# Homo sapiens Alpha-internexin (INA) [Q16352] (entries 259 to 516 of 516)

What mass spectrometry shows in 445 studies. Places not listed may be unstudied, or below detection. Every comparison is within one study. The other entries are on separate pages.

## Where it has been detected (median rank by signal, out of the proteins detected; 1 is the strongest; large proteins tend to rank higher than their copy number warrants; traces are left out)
urothelial cells (Homo sapiens with BK polyomavirus): #3900 of 7500 (1 study)
HFF-1 cells: #3300 of 5400 (1 study)
stem cell-derived cerebral organoids: #3400 of 5600 (1 study)
prostate cancer organoids: #3800 of 7100 (1 study)
OVCAR-3 cells: #4000 of 7300 (1 study)
MM.1S cells: #4200 of 8300 (1 study)
NALM-6 cells: #4300 of 8100 (1 study)
Huh7 cells: #3800 of 6200 (3 studies, 1600 to 3900)
A549-hACE2 cells (Homo sapiens with Severe acute respiratory syndrome coronavirus 2): #3900 of 6700 (1 study)
U2OS cells: #3800 of 6400 (1 study)
A549-hACE2 cells: #3900 of 6700 (1 study)
trophectoderm-like cells: #4500 of 8600 (1 study)
renal proximal tubular epithelial cells: #4300 of 7500 (1 study)
renal proximal tubular epithelial cells (Homo sapiens with BK polyomavirus): #4300 of 7500 (1 study)
low-grade serous ovarian carcinoma cell lines: #3700 of 5500 (1 study)
valve interstitial cells: #4400 of 7600 (1 study)
GAMG cells: #4300 of 7000 (2 studies, 3500 to 5100)
retinal pigment epithelium: #4500 of 7100 (1 study)
cardiac organoids: #4500 of 6600 (1 study)
cervical squamous cell carcinoma cells: #4400 of 6300 (1 study)
placenta barrier model: #4700 of 7200 (1 study)
cultured cancer cells: #5200 of 8300 (1 study)
BT-20 cells: #5100 of 8100 (1 study)
NCI-H660 cells: #5600 of 9500 (1 study)
pancreatic tumor: #5300 of 8200 (2 studies, 4800 to 5900)
microglia: #5000 of 7200 (1 study)
SK-MEL-28 cells: #6700 of 11000 (1 study)
HCT116 cells: #7000 of 11000 (1 study)

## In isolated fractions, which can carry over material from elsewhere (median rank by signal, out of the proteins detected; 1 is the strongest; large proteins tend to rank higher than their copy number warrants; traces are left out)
fetal cortex cerebroids, soluble ECM fraction: #20 of 2800 (1 study)
cerebral cortex, insoluble fraction: #15 of 1200 (1 study)
cerebral cortex, sarkosyl-insoluble fraction: #26 of 1800 (1 study)
frontal cortex, extracellular matrix: #22 of 900 (1 study)
parietal cortex, extracellular matrix: #19 of 590 (1 study)
subventricular zone, extracellular matrix: #21 of 700 (1 study)
iPSC-derived motor neurons, synaptosomes: #48 of 3300 (1 study)
angular gyrus, Sarkosyl-soluble fraction: #54 of 4000 (1 study)
iPSC-derived cortical neurons, insoluble fraction: #56 of 3200 (1 study)
cerebral cortex, synaptosomes: #32 of 840 (1 study)
hippocampus, extracellular matrix: #26 of 500 (1 study)
cerebral cortex, microvessels: #98 of 6100 (1 study)
prefrontal cortex, extracellular vesicles: #39 of 820 (1 study)
spinal cord, synaptoneurosomes: #100 of 5500 (1 study)
brain, extracellular matrix: #51 of 1200 (1 study)
spinal cord, insoluble fraction: #40 of 690 (1 study)
hippocampus, extracellular vesicles: #45 of 870 (1 study)
substantia nigra pars compacta, neuromelanin granules: #58 of 1200 (1 study)
angular gyrus, sarkosyl-insoluble fraction: #150 of 7500 (1 study)
brain, sarkosyl-insoluble fraction: #89 of 2500 (1 study)
H1299 cells, nuclear inclusions: #120 of 3300 (1 study)
caudate nucleus, extracellular vesicles: #65 of 840 (1 study)
BJ fibroblasts, protein aggregates: #87 of 1500 (1 study)
cingulate gyrus, sarkosyl-insoluble fraction: #82 of 1100 (1 study)
brain white matter, myelin: #180 of 4600 (1 study)
hippocampus, RIPA buffer extract: #170 of 4200 (1 study)
hippocampus, lysis buffer extract: #180 of 4300 (1 study)
cerebral cortex, synaptoneurosomes: #200 of 5400 (1 study)
brain microvessels, microvessels: #110 of 1600 (1 study)
frontal cortex, sarkosyl-insoluble fraction: #110 of 1400 (2 studies, 48 to 170)
substantia nigra, neuromelanin granules: #130 of 1800 (1 study)
white matter, extracellular vesicles: #190 of 3500 (1 study)
cerebellum, extracellular matrix: #87 of 390 (1 study)
keratinocytes, integrin adhesion complexes: #180 of 1500 (1 study)
prefrontal cortex, extracellular matrix: #92 of 350 (1 study)
A549 cells, early endosomes (Homo sapiens with Influenza A virus): #440 of 7400 (1 study)
fetal cortex cerebroids, insoluble extracellular matrix fraction: #260 of 2500 (1 study)
fetal cortex cerebroids, cellular CHAPS-soluble fraction: #320 of 2700 (1 study)
middle frontal gyrus, membranes: #260 of 1700 (1 study)
retina, lysis buffer extract: #430 of 4400 (1 study)
retina, RIPA buffer extract: #470 of 4600 (1 study)
HEK293T cells, microsomes: #600 of 6400 (1 study)
HEK293 cells, Sarkosyl-soluble fraction: #440 of 3300 (1 study)
A549 cells, late endosomes (Homo sapiens with Influenza A virus): #670 of 7200 (1 study)
cerebral organoids, extracellular vesicles: #280 of 1300 (1 study)
frontal cortex, aggregate-depleted supernatant: #350 of 1500 (1 study)
HEK293 cells, chromatin: #600 of 4500 (1 study)
HEK293 cells, nucleoplasm: #560 of 3400 (1 study)
NGP cells, plasma membrane: #740 of 5500 (1 study)
IMR-90 cells, insoluble fraction: #910 of 7300 (1 study)
neuroblastoma xenograft, plasma membrane: #990 of 4400 (1 study)
HEK293F cells, nucleus: #1200 of 5100 (1 study)
SK-N-BE(2)-C cells, plasma membrane: #1300 of 4900 (1 study)
HBEC34-KT cells, culture medium: #1400 of 5000 (1 study)

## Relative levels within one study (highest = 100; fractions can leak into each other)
autonomic ganglia cancer cell lines 100, soft tissue cancer cell lines 50, bone cancer cell lines 43, ovary cancer cell lines 22, down to prostate cancer cell lines 5
BT-549 cells 100, HCC1937 cells 28, HCC1569 cells 13, HCC1187 cells 12, down to LCC2 cells 9
HCC1143 cells 100, SUM149PT cells 43, MDA-MB-157 cells 40, HCC38 cells 22, down to T47D cells 11
BT-549 cells 100, HCC1937 cells 25, MDA-MB-453 cells 14, MDA-MB-468 cells 14, down to MDA-MB-231 cells 12
cortical neurons 100, neural progenitor cells 4, induced pluripotent stem cells 1
embryoid bodies 100, induced pluripotent stem cells 64, foreskin fibroblasts 43
induced pluripotent stem cells 100, RKO cells 15, HT-29 cells 11
SK-MEL-3 cells 100, RPMI-7951 cells 75, SK-MEL-1 cells 38, G-361 cells 23, down to SH-4 cells 4
NALM-16 cells 100, PEER cells 89, CCRF-HSB-2 cells 67, A3 cells 62, down to MN-60 cells 4
cerebellar white matter 100, subplate 92, spinal cord 58, cerebellar cortex 55, down to medial ganglionic eminence 9
HEK293T cells 100, SK-N-AS cells 22, Jurkat cells 11, CAL-33 cells 3
HEK293T cells 100, RPE1 cells 10, U2OS cells 9, HCT116 cells 8
PLC/PRF/5 cells 100, SNU-182 cells 94, PH5CH hepatocytes 79, Huh7 cells 6
LPS141 cells 100, Jurkat cells 65
PH5CH-LTm cells 100, PLC/PRF/5 cells 59, SNU-182 cells 55, PH5CH cells 46, down to Huh7 cells 4
NBL-S cells 100, SH-SY5Y cells 76, NLF cells 29
BT-549 cells 100, MCF10A cells 2, MDA-MB-231 cells 1
fractions of HEK293T cells: microsomes 100, REEP5-positive ER membrane vesicles 38, whole 26

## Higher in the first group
NS1 G184R vs NS1 G184 virus (dsRNA-binding mutant, F103/M106 background) — human A549 cells — 1.6-fold (n=6)
bleomycin (60 ug/mL, 72 h) vs DMSO control — human A549 lung adenocarcinoma cells — 1.5-fold (n=5)
doxycycline-induced EWSR1-FLI1 knockdown vs untreated — human A673 Ewing sarcoma cells with doxycycline-inducible EWSR1-FLI1 shRNA — 2.1-fold (n=3)
term vs second trimester gestation — extracellular vesicles isolated from human amniotic fluid — 2.5-fold (n=6)
BT-549 triple-negative breast cancer cells vs non-tumorigenic MCF-10A cells — human BT-549 breast cancer cells vs human MCF-10A breast epithelial cells — 39-fold (n=9)
SARS-CoV-2 infection (24 h) vs mock — human Caco-2 cells — 1.3-fold (n=3)
day 25 vs day 0 of differentiation — human cerebral organoids derived from stem cells — 1.9-fold (n=4)
day 43 vs day 0 of differentiation — human cerebral organoids derived from stem cells — 3.2-fold (n=4)
day 70 vs day 0 of differentiation — human cerebral organoids derived from stem cells — 4.7-fold (n=4)
day 120 vs day 0 of differentiation — human cerebral organoids derived from stem cells — 4.6-fold (n=4)
doxycycline-induced EWSR1-FLI1 knockdown vs untreated — human CHLA-10 Ewing sarcoma cells with doxycycline-inducible EWSR1-FLI1 shRNA — 1.7-fold (n=3)
doxycycline-induced EWSR1-ERG knockdown vs untreated — human CHLA-25 Ewing sarcoma cells with doxycycline-inducible EWSR1-ERG shRNA — 4.9-fold (n=3)
neurons vs neural progenitor cells — cortical neurons differentiated from human induced pluripotent stem cells vs neural progenitor cells differentiated from human induced pluripotent stem cells — 28-fold (n=6)
cortical organoids (IDMA medium) vs undifferentiated iPSCs — 10-week cortical organoids differentiated from human induced pluripotent stem cells vs human induced pluripotent stem cells (UCLiOO017-A-1 line) — 910-fold (n=3)
cortical organoids (BrainPhys medium) vs undifferentiated iPSCs — 10-week cortical organoids differentiated from human induced pluripotent stem cells vs human induced pluripotent stem cells (UCLiOO017-A-1 line) — 810-fold (n=3)
14 days of differentiation (PBS) vs undifferentiated — human neural stem cells differentiated in culture for 14 days vs human neural stem cells in culture — 22-fold (n=3)
embryoid bodies vs iPSCs — embryoid bodies differentiated from human hi12 iPSCs vs human hi12 induced pluripotent stem cells — 1.5-fold (n=3)
doxycycline-induced EWSR1-FLI1 knockdown vs untreated — human EW-22 Ewing sarcoma cells with doxycycline-inducible EWSR1-FLI1 shRNA — 2.2-fold (n=3)
doxycycline-induced EWSR1-FLI1 knockdown vs untreated — human EW-24 Ewing sarcoma cells with doxycycline-inducible EWSR1-FLI1 shRNA — 1.7-fold (n=3)
doxycycline-induced EWSR1-ERG knockdown vs untreated — human EW-3 Ewing sarcoma cells with doxycycline-inducible EWSR1-ERG shRNA — 4-fold (n=3)
doxycycline-induced EWSR1-FLI1 knockdown vs untreated — human EW-7 Ewing sarcoma cells with doxycycline-inducible EWSR1-FLI1 shRNA — 3.8-fold (n=3)
5 µM FRB44 vs untreated — patient-derived GNS166 glioma stem cells cultured as adherent neural stem cell cultures — quantified only in FRB44 (n=4)
5 µM FRB56 vs untreated — patient-derived GNS166 glioma stem cells cultured as adherent neural stem cell cultures — quantified only in FRB56 (n=4)
COX6B1 knockout vs wild type — human HEK293 cells — 1.9-fold (n=3)
ATP5F1B knockout vs wild type — human HEK293 cells — 2.3-fold (n=3)
hypoxia (1% O2, 1 week) vs normoxia (21% O2) — human HEK293 wild-type cells — 3.4-fold (n=3)
chronic heat stress 39 °C for 1 day vs 37 °C, wild type — human HEK293T cells — 1.6-fold (n=3)
DMAC1 knockout vs wild type — human HEK293T cells — 1.7-fold (n=3)
NDUFB10 knockout vs wild type — human HEK293T cells — 1.9-fold (n=3)
NDUFS6 knockout vs wild type — human HEK293T cells — 1.6-fold (n=3)
MLN4924 vs DMSO in complete medium — human HEK293T cells — 1.7-fold (n=4)
MLN4924 vs DMSO in cysteine-free medium — human HEK293T cells — 1.6-fold (n=4)
HCMV infection (48 h) vs mock, in wild-type cells — human HFF-1 foreskin fibroblasts — 2.3-fold (n=4)
HCMV infection (72 h) vs mock, in wild-type cells — human HFF-1 foreskin fibroblasts — 2.3-fold (n=4)
hydrogen peroxide (2 h, lysed 24 h later) vs untreated — proliferative early-passage human IMR90 lung fibroblasts — 1.5-fold (n=3)
Ngn2-induced neurons (18 days) vs hiPSCs — human hiPSC-derived Ngn2-induced neurons vs human hiPSCs — 420-fold (n=2)
differentiation time point 10 vs time point 1 — human iPSC-derived NGN2-induced glutamatergic neurons — 18-fold (n=2)
day 2 vs day 0 of neuronal differentiation — H9 human embryonic stem cells differentiating into induced neurons by NGN2 induction — 1.8-fold (n=2)
day 4 vs day 0 of neuronal differentiation — H9 human embryonic stem cells differentiating into induced neurons by NGN2 induction — 3.2-fold (n=2)
day 6 vs day 0 of neuronal differentiation — H9 human embryonic stem cells differentiating into induced neurons by NGN2 induction — 27-fold (n=2)
day 8 vs day 0 of neuronal differentiation — H9 human embryonic stem cells differentiating into induced neurons by NGN2 induction — 80-fold (n=2); this study has 2 more such comparisons
9 days of differentiation vs undifferentiated iPSCs — human iPSC-derived NGN2-induced glial-free excitatory neurons (igNeurons) differentiated from iPSCs — 100-fold (n=3)
day 15 vs day 9 of differentiation — human iPSC-derived NGN2-induced glial-free excitatory neurons (igNeurons) differentiated from iPSCs — 1.8-fold (n=3)
day 40 neurons vs undifferentiated iPSCs — human iPSC-derived NGN2-induced glial-free excitatory neurons (igNeurons) differentiated from iPSCs — 200-fold (n=3)
day 7 of neuronal induction vs undifferentiated iPSCs — human iPSC-derived cells carrying doxycycline-inducible NGN2, cultured feeder-free — 280-fold (n=3)
day 14 of neuronal induction vs undifferentiated iPSCs — human iPSC-derived cells carrying doxycycline-inducible NGN2, cultured feeder-free — 410-fold (n=3)
day 3 of neuronal differentiation vs undifferentiated iPSCs — human KOLF2.1J iPSCs differentiated into neurons in culture — 63-fold (n=5)
day 7 of neuronal differentiation vs undifferentiated iPSCs — human KOLF2.1J iPSCs differentiated into neurons in culture — 2000-fold (n=5)
day 10 of neuronal differentiation vs undifferentiated iPSCs — human KOLF2.1J iPSCs differentiated into neurons in culture — 3100-fold (n=5)
day 14 of neuronal differentiation vs undifferentiated iPSCs — human KOLF2.1J iPSCs differentiated into neurons in culture — 4100-fold (n=5); this study has 2 more such comparisons
day 5 vs day 0 of doxycycline-induced NGN3 differentiation — human NGN3-inducible iPSC-derived neurons (NGN3m line) differentiated in culture — quantified only in Day 5 (n=3)
day 5 vs day 3 of doxycycline-induced NGN3 differentiation — human NGN3-inducible iPSC-derived neurons (NGN3m line) differentiated in culture — 39-fold (n=3)
day 4 of differentiation vs day 0 iPSCs — human Ff-I01 iPSCs differentiated into hepatocyte-like cells in 2D culture — 1.6-fold (n=2)
day 7 of differentiation vs day 0 iPSCs — human Ff-I01 iPSCs differentiated into hepatocyte-like cells in 2D culture — 3-fold (n=3)
day 15 of differentiation vs day 0, wild type — human LUHMES cells differentiated towards neurons in culture — quantified only in WT day 15 (n=3)
large cell neuroendocrine carcinoma vs adenocarcinoma — early-stage non-small cell lung cancer tumours — 2.8-fold (n=10)
PMA (96 h) vs untreated — human MO3.13 oligodendroglial cell line — 4.4-fold (n=3)
PMA vs untreated — human MO3.13 oligodendroglial cell line — 2.7-fold (n=3)
differentiation time point 10 vs time point 1 — human iPSC-derived patterned motor neurons — 24-fold (n=2)
day 10 vs day 1 of differentiation, without IGF1 — primary human myotubes differentiated in culture from skeletal muscle myoblasts in serum-free medium — 2.4-fold (n=4)
day 10 vs day 1 of differentiation, with IGF1 — primary human myotubes differentiated in culture from skeletal muscle myoblasts in serum-free medium — 2.8-fold (n=4)
ONECUT2 induction with doxycycline vs uninduced — human NCI-H510 small cell lung cancer cells with doxycycline-inducible ONECUT2 — 3.7-fold (n=4)
neural progenitor cells vs pluripotent stem cells — neural progenitor cells differentiated from human induced pluripotent stem cells vs human induced pluripotent stem cells — 40-fold (n=6)
3D neurosphere culture vs 2D monolayer culture — iPSC-derived neural stem cells from human donors — 2.1-fold (n=5)
day 21 neural stem cells vs day 0 iPSCs — 3D neural stem cell spheroids derived from human SBAD2 iPSCs by neural induction vs human SBAD2 induced pluripotent stem cells — quantified only in D21 control (n=5)
doxycycline-induced EWSR1-FLI1 knockdown vs untreated — human POE Ewing sarcoma cells with doxycycline-inducible EWSR1-FLI1 shRNA — 1.8-fold (n=3)
day 3 vs day 0 of neuronal induction, 2D culture — human ReNcell neural stem cells differentiated into neurons — 1.6-fold (n=2)
day 8 vs day 0 of neuronal induction, 2D culture — human ReNcell neural stem cells differentiated into neurons — 1.7-fold (n=2)
day 18 vs day 0 of neuronal induction, 2D culture — human ReNcell neural stem cells differentiated into neurons — 1.5-fold (n=2)
retinoic acid (7 days) vs vehicle — human SH-SY5Y neuroblastoma cells — 3.3-fold (n=3)
differentiated vs undifferentiated, wild type — human SH-SY5Y neuroblastoma cells — 7.8-fold (n=3)
FT671 vs DMSO, undifferentiated — human SH-SY5Y neuroblastoma cells — 3.1-fold (n=3)
differentiation for 10 days vs undifferentiated, wild type — human SH-SY5Y neuroblastoma cells — 1.5-fold (n=3)
FB23-2 (8 µM, 24 h) vs DMSO — patient-derived SU-DIPGXIII diffuse midline glioma cells — 8.1-fold (n=3)
day 90 vs day 60 — intact dorsal forebrain-enriched telencephalic organoids grown from human H9 embryonic stem cells — 2.3-fold (n=3)
aging vs control — human WI-38 fibroblast cells — 2.2-fold

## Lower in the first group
22Rv1 prostate cancer cells vs benign RWPE-1 cells, both in MEM — human 22Rv1 prostate cancer cells vs human RWPE-1 benign prostate epithelial cells — quantified only in RWPE-1 MEM (n=3)
dBET6-resistant vs parental — human A1847 ovarian cancer cells — 3.8-fold (n=4)
thalidomide-degrader-resistant vs parental — human A1847 ovarian cancer cells — 3.5-fold (n=4)
RTCB knockout vs non-targeting control, both pre-treated with interferon alpha — human A549 lung adenocarcinoma cells pre-treated with interferon alpha — 1.7-fold (n=4)
severe calcific aortic stenosis vs non-stenotic controls — aortic valve tissue from human patients — 2.1-fold (n=9)
schizophrenia patient-derived vs healthy control-derived — cerebral organoids (35-40 days in vitro) differentiated from human induced pluripotent stem cells — 1.7-fold (n=8)
conversion into adipocyte-like cells vs non-converted fibroblasts — normal human dermal fibroblasts cultured in vitro — 1.7-fold (n=6)
30 days of differentiation vs undifferentiated stem cells — human neocortex-derived neuroepithelial stem cell cultures — 2-fold (n=3)
120 days of differentiation vs undifferentiated stem cells — human neocortex-derived neuroepithelial stem cell cultures — 2.9-fold (n=2)
embryoid body differentiation vs undifferentiated stem cells — embryoid bodies differentiated from human HS980 embryonic stem cells vs human HS980 embryonic stem cells — 1.6-fold (n=3)
GTPBP8 knockout vs wild type — mitochondria isolated from human HEK293 cells — 3.1-fold (n=3)
MFN2-FLAG re-expression vs MFN2 knockout — human HEK293 cells — 2.2-fold (n=5)
chronic heat stress 39 °C for 4 days vs 37 °C, Hsp90β knockout — human HEK293T cells — 3.7-fold (n=3)
NDUFAF4 knockout vs wild type — human HEK293T cells — 2.1-fold (n=3)
NDUFS2 knockout vs wild type — human HEK293T cells — 2.2-fold (n=3)
TIMMDC1 knockout vs wild type — human HEK293T cells — 1.7-fold (n=3)
miR-34a vs negative control siRNA — human HEK293T cells — 1.4-fold (n=5)
abasic-modified miR-34a vs negative control siRNA — human HEK293T cells — 1.4-fold (n=5)
Inflachromene (5 days) vs untreated — proliferative early-passage human IMR90 lung fibroblasts — 1.8-fold (n=3)
induced hepatocytes vs iPSCs, both control — induced hepatocytes differentiated from human iPSCs in culture vs human induced pluripotent stem cells — 1.9-fold (n=5)
day 1 vs day 0 of neuronal differentiation — H9 human embryonic stem cells differentiating into induced neurons by NGN2 induction — 2-fold (n=2)
ATG12 knockout vs wild type — human H9 embryonic stem cell-derived induced neurons at day 20 of differentiation — 1.3-fold (n=4)
iPSC 201B7 vs parental dermal fibroblasts — human induced pluripotent stem cells 201B7 vs human dermal fibroblasts HDF1388 in culture — 12-fold (n=3)
day 11 of differentiation vs day 0 iPSCs — human Ff-I01 iPSCs differentiated into hepatocyte-like cells in 2D culture — 1.9-fold (n=3)
day 13 of differentiation vs day 0 iPSCs — human Ff-I01 iPSCs differentiated into hepatocyte-like cells in 2D culture — 2.3-fold (n=3)
day 17 of differentiation vs day 0 iPSCs — human Ff-I01 iPSCs differentiated into hepatocyte-like cells in 2D culture — 2-fold (n=2)
day 21 of differentiation vs day 0 iPSCs — human Ff-I01 iPSCs differentiated into hepatocyte-like cells in 2D culture — 3.1-fold (n=3)
LNCaP prostate cancer cells vs benign RWPE-1 cells, both in MEM — human LNCaP prostate cancer cells vs human RWPE-1 benign prostate epithelial cells — quantified only in RWPE-1 MEM (n=3)
compound T (48 h) vs DMSO — human NCI-H660 cells — 1.8-fold (n=3)
day 120 vs day 40 in hSYN1::dTomato+ neurons — hSYN1::dTomato-positive cells FACS-sorted from telencephalic organoids grown from human H9 dual reporter stem cells — 1.9-fold (n=3)
wheldone (1 µM, 24 h) vs DMSO — human OV231 ovarian cancer cells — 1.6-fold (n=3)
day 59 duct-like organoids vs day 13 pancreatic progenitors — pancreatic cells differentiated in vitro from human embryonic stem cell line HUES8 — 2.8-fold (n=3)
PC3 prostate cancer cells vs benign RWPE-1 cells, both in MEM — human PC3 prostate cancer cells vs human RWPE-1 benign prostate epithelial cells — quantified only in RWPE-1 MEM (n=3)
long-term IFN-beta selection vs long-term mock treatment — immortalised non-neoplastic human PH5CH hepatocytes after six weeks of culture followed by a recovery period — 2.9-fold (n=3)
48 h after enzymatic dissociation vs undissociated monolayer — human induced pluripotent stem cell-derived retinal pigment epithelium monolayers — 1.4-fold (n=3)
heterozygous USP7 knockout vs wild type, undifferentiated — human SH-SY5Y neuroblastoma cells — 5.1-fold (n=3)
heterozygous USP7 knockout vs wild type, differentiated — human SH-SY5Y neuroblastoma cells — 1.6-fold (n=3)
semantic dementia vs non-demented controls — laser-microdissected grey matter of temporal cortex from human post-mortem brain — 1.6-fold (n=22)
MVA infection with cytosine arabinoside (12 h) vs mock-infected (12 h) — PMA-differentiated human THP-1 macrophages — 1.6-fold (n=2)
etoposide-resistant WERI-ETOR vs parental WERI-RB1 — human WERI-RB1 retinoblastoma cells — 3.1-fold (n=5)

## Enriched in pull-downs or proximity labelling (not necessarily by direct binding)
TRIM25-R54P vs no TRIM25 (knockout), 32 h after Sindbis virus infection — TRIM25 co-immunoprecipitations from TRIM25-knockout human 293T cells with doxycycline-inducible TRIM25 — quantified only in TRIM25 R54P (n=3)
3xFLAG-AMBRA1 pull-down vs 3xFLAG alone — anti-FLAG pull-downs from human BT-16 atypical teratoid rhabdoid tumor cells — 2.7-fold (n=5)
3xFLAG-AMBRA1 pull-down vs 3xFLAG alone — anti-FLAG pull-downs from human CHLA-266 atypical teratoid rhabdoid tumor cells — 2.2-fold (n=5)
APEX-KCNK3 pull-down vs YFP or empty-vector control — streptavidin pull-downs of biotinylated proteins from human cells expressing APEX constructs — 3.5-fold (n=3)
PIH1D1 BioID vs EGFP BioID, starvation — streptavidin pull-downs of BioID-labelled proteins from human Flp-In T-REx 293 cells — 2.2-fold (n=3)
GFP-FIP200 pull-down vs GFP alone, complete medium — GFP-Trap pull-downs from doxycycline-induced human Flp-In T-REx 293 cells — 3.8-fold (n=3)
GFP-FIP200 pull-down vs GFP alone, EBSS starvation for 2 h — GFP-Trap pull-downs from doxycycline-induced human Flp-In T-REx 293 cells — 5.9-fold (n=3)
GFP-Scribble pull-down vs GFP alone — anti-GFP pull-downs from human HEK293 cells transfected with GFP or GFP-Scribble — quantified only in GFP-Scribble (n=3)
FLAG-SCRIB pull-down vs control pull-down — anti-FLAG pull-downs from human HEK293T cells — quantified only in SCRIB bait (n=9)
PRPF6 pull-down vs no-antibody control — immunoprecipitates from iPSC-derived human neural stem cells (day 15) — 6.9-fold (n=4)
CDK5RAP2 pull-down vs no-antibody control — centrosome-bait immunoprecipitates from iPSC-derived human neurons (day 40) — quantified only in CDK5RAP2 (n=4)
MAP1B pull-down vs control pull-down, cytosolic fraction — immunoprecipitates from cytosolic fractions of human neural stem cells — quantified only in cytosol MAP1B (n=3)
HA-NPHP4 wild-type pull-down vs HA-GFP alone — anti-HA pull-downs from human SK-N-BE2 neuroblastoma cells expressing HA-tagged proteins — 3.2-fold (n=4)
HA-NPHP4 S862N pull-down vs HA-GFP alone — anti-HA pull-downs from human SK-N-BE2 neuroblastoma cells expressing HA-tagged proteins — 4.4-fold (n=4)
APEX2-ULK1-K46I vs APEX2 alone, both tethered to mitochondria — APEX2 proximity-labelling streptavidin pull-downs from human U2OS Flp-In T-REx cells expressing mitochondria-anchored FRB-FIS1 — 5-fold (n=3)

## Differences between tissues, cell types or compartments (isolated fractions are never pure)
artery vs adjacent parenchyma, non-demented control — Homo sapiens — 3.3-fold lower (n=4)
isolated cerebral vessels vs bulk cortical tissue — cortical brain tissue of healthy adult humans — 8.5-fold lower (n=4)
DCX-YFP high vs DCX-YFP negative cells, time point 1 — FACS-sorted cells from human cerebral organoids carrying a DCX-YFP reporter — 77-fold higher (n=3)
DCX-YFP positive vs negative cells, time point 2 — FACS-sorted cells from human cerebral organoids carrying a DCX-YFP reporter — 78-fold higher (n=3)
DCX-YFP positive vs negative cells, time point 3 — FACS-sorted cells from human cerebral organoids carrying a DCX-YFP reporter — 30-fold higher (n=3)
cortical plate vs ventricular zone — microdissected layers of human developing neocortex — 28-fold higher (n=4, technical repeats)
nucleus vs cytoplasm in mock-infected cells — Homo sapiens cultured cells — 390-fold higher (n=4)
fibroblasts vs iPSCs — Homo sapiens — 1.5-fold lower (n=3)
nuclear vs cytoplasmic fraction, mock-infected — Homo sapiens foreskin fibroblasts — quantified only in Nucleus mock (n=3)
microsomes vs cell lysate — human HEK293T cells expressing cleavable epitope-tagged REEP5 — 3.5-fold higher (n=3)
HepG2 cells vs PH5CH hepatocytes — Homo sapiens — quantified only in PH5CH (n=3)
HLE cells vs PH5CH hepatocytes — Homo sapiens — quantified only in PH5CH (n=3)
HT-29 cells vs iPSCs — Homo sapiens — 7.3-fold lower (n=3)
hiPS cells vs HEK293 cells, both carrying inducible KRAB-dCas9 — Homo sapiens — 5.5-fold lower (n=3)
hSYN1::dTomato+ neurons vs SOX2::EGFP+ progenitors at day 40 — Homo sapiens — 4.7-fold higher (n=3)
hSYN1::dTomato+ neurons vs SOX2::EGFP+ progenitors at day 60 — Homo sapiens — 2-fold higher (n=3)
hSYN1::dTomato+ neurons vs SOX2::EGFP+ progenitors at day 90 — Homo sapiens — 1.9-fold higher (n=3)
hSYN1::dTomato+ neurons vs SOX2::EGFP+ progenitors at day 120 — Homo sapiens — 1.7-fold higher (n=3)
islets vs exocrine tissue, non-pregnant — Homo sapiens — 1.6-fold higher (n=6)
RKO cells vs iPSCs — Homo sapiens — 6.4-fold lower (n=3)
spinal cord vs cerebral cortex — formalin-fixed paraffin-embedded mid-gestation human fetal brain tissue (14-16 gestational weeks) — 2.9-fold higher (n=6)
white matter vs cortex in control brain — laser-microdissected formalin-fixed post-mortem human brain tissue — 3.3-fold higher (n=3)

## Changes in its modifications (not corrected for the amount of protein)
K290 acetylation (Q16352): MS-275 (3 µM, 24 h) vs untreated — human HAP1 cells — 3.7-fold higher (n=3)
K290 acetylation (Q16352): HDAC3 knockout with catalytically inactive HDAC3 vs wild type — human HAP1 cells — 2.8-fold higher (n=3)
S30 phosphorylation (Q16352): 10% serum (10 min) vs untreated — human ML-1 cells — 1.7-fold higher (n=4)
S469 phosphorylation (Q16352): brigatinib (2.5 µM, 1 h) vs untreated — human OVCAR-8 ovarian cancer cells — 2.1-fold lower (n=3)
S469 phosphorylation (Q16352): brigatinib (2.5 µM, 24 h) vs untreated — human OVCAR-8 ovarian cancer cells — 1.9-fold lower (n=3)